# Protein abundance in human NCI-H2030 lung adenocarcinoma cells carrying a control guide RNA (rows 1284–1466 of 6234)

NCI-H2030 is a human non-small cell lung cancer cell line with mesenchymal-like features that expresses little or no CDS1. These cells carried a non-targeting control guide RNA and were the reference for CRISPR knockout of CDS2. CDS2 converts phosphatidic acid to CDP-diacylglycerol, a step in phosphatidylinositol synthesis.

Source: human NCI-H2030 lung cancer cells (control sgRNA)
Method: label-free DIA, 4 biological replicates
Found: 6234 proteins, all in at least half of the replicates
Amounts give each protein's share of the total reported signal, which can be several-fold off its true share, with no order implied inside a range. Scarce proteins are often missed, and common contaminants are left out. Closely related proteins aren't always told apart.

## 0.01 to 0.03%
ADI1 [Q9BV57]
ADK [P55263]
AP1S1 [P61966]
ARHGAP1 [Q07960]
ARHGEF2 [Q92974]
ARL1 [P40616]
ARL2BP [Q9Y2Y0]
ARL6IP5 [O75915]
ASF1B [Q9NVP2]
ATL3 [Q6DD88]
ATP5MK [Q96IX5]
ATP6V1B2 [P21281]
BACC1 [Q8IXM2]
BCCIP [Q9P287]
BOP1 [Q14137]
BRIX1 [Q8TDN6]
C19orf53 [Q9UNZ5]
CAP2 [P40123]
CAPZA2 [P47755]
CARS1 [P49589]
CASP3 [P42574]
CASP8 [Q14790]
CCDC124 [Q96CT7]
CCDC137 [Q6PK04]
CD44 [P16070]
CDK13 [Q14004]
CHMP1A [Q9HD42]
CHMP3 [Q9Y3E7]
CLIC4 [Q9Y696]
CLPP [Q16740]
CLUH [O75153]
CPSF2 [Q9P2I0]
CSDE1 [O75534]
DCTPP1 [Q9H773]
DHX30 [Q7L2E3]
DNPEP [Q9ULA0]
DOCK6 [Q96HP0]
DOP1B [Q9Y3R5]
DST [Q03001]
EIF1AX [P47813]
EIF4G2 [P78344]
EMC4 [Q5J8M3]
ENDOD1 [O94919]
ENO3 [P13929]
ESD [P10768]
FAH [P16930]
FAM98A [Q8NCA5]
FTSJ3 [Q8IY81]
GAK [O14976]
GALNT2 [Q10471]
GALNT9 [Q9HCQ5]
GBA1 [P04062]
GBF1 [Q92538]
GCHFR [P30047]
GCSH [P23434]
GHITM [Q9H3K2]
GLRX5 [Q86SX6]
GM2A [P17900]
GNL3 [Q9BVP2]
GPX4 [P36969]
GPX8 [Q8TED1]
HADH [Q16836]
HCFC1 [P51610]
HIBCH [Q6NVY1]
HINT2 [Q9BX68]
HK2 [P52789]
HMGN1 [P05114]
HSD17B11 [Q8NBQ5]
IAH1 [Q2TAA2]
IDE [P14735]
IDH3G [P51553]
IGBP1 [P78318]
ISOC1 [Q96CN7]
JPT1 [Q9UK76]
KPNA2 [P52292]
KPNA3 [O00505]
KPNA6 [O60684]
KRR1 [Q13601]
LBR [Q14739]
LRRC47 [Q8N1G4]
LSM6 [P62312]
LSM8 [O95777]
LYPLA2 [O95372]
MACROH2A2 [Q9P0M6]
MAP1S [Q66K74]
MAP3K19 [Q56UN5]
MAPK1 [P28482]
MAT2B [Q9NZL9]
MBNL1 [Q9NR56]
MCMBP [Q9BTE3]
MIEN1 [Q9BRT3]
MMS19 [Q96T76]
MRPL38 [Q96DV4]
MRPL45 [Q9BRJ2]
MRPL50 [Q8N5N7]
MRPL53 [Q96EL3]
MSH2 [P43246]
MSH6 [P52701]
MYL1/MYL3 [P05976]
NAE1 [Q13564]
NAGA [P17050]
NAMPT [P43490]
NAP1L4 [Q99733]
NDUFB11 [Q9NX14]
NDUFB3 [O43676]
NRDC [O43847]
NSDHL [Q15738]
NSF [P46459]
NTPCR [Q9BSD7]
NUCB1 [Q02818]
NUCB2 [P80303]
NUDT21 [O43809]
NUP85 [Q9BW27]
OXA1L [Q15070]
PAK2 [Q13177]
PDCD10 [Q9BUL8]
PDE8A [O60658]
PFAS [O15067]
PGM2 [Q96G03]
PHF2 [O75151]
PHF5A [Q7RTV0]
PITPNB/PITPNA [P48739]
PLOD1 [Q02809]
POR [P16435]
PPFIA1 [Q13136]
PPP5C [P53041]
PPT1 [P50897]
PRPSAP2/PRPSAP1 [O60256]
PSMG2 [Q969U7]
PTGR2 [Q8N8N7]
QKI [Q96PU8]
QNG1 [Q5T6V5]
QPCTL [Q9NXS2]
RAB8B [Q92930]
RANGAP1 [P46060]
RBM4B/RBM4 [Q9BQ04]
RBMS2 [Q15434]
RCN2 [Q14257]
RDX [P35241]
RFC2 [P35250]
RHOG [P84095]
RO60 [P10155]
RPS27L [Q71UM5]
SAMM50 [Q9Y512]
SCAMP3 [O14828]
SEC31A [O94979]
SERF2 [P84101]
SF1 [Q15637]
SGPL1 [O95470]
SKIC8 [Q9GZS3]
SLIRP [Q9GZT3]
SMC2 [O95347]
SNRPD1 [P62314]
SNX6 [Q9UNH7]
SON [P18583]
SPCS2 [Q15005]
SRRM1 [Q8IYB3]
SRSF5 [Q13243]
STRAP [Q9Y3F4]
SUCLA2 [Q9P2R7]
TAP1 [Q03518]
TIMM44 [O43615]
TIMM50 [Q3ZCQ8]
TM9SF3 [Q9HD45]
TMEM214 [Q6NUQ4]
TMEM43 [Q9BTV4]
TOMM20 [Q15388]
TP53RK [Q96S44]
TPR [P12270]
TRA2A [Q13595]
TRIP13 [Q15645]
TSTD1 [Q8NFU3]
UBAP2L [Q14157]
UQCR10 [Q9UDW1]
UQCRH [P07919]
USP10 [Q14694]
USP39 [Q53GS9]
VRK1 [Q99986]
WBP11 [Q9Y2W2]
XPO5 [Q9HAV4]
XRN2 [Q9H0D6]
ZFYVE19 [Q96K21]
ZRANB2 [O95218]